DLG associated protein 4 (DLGAP4) in Sus scrofa

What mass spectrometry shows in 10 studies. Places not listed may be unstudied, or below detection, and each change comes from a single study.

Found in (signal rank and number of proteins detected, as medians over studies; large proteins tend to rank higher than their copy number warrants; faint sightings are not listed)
pancreatic ductal organoids  #2600 of 8300 (1 study)
endometrium  #2200 of 5100 (1 study)
caudate nucleus  #2300 of 5100 (1 study)
longissimus dorsi muscle  #2600 of 5100 (1 study)
distal colon  #2200 of 3200 (1 study)
heart left ventricle  #2400 of 3500 (1 study)
lung  #3300 of 6100 (1 study)
cerebral cortex  #3000 of 4600 (1 study)
liver  #3400 of 5600 (1 study)
pancreas  #4000 of 6900 (1 study)
anterior pituitary cells  #4300 of 6400 (1 study)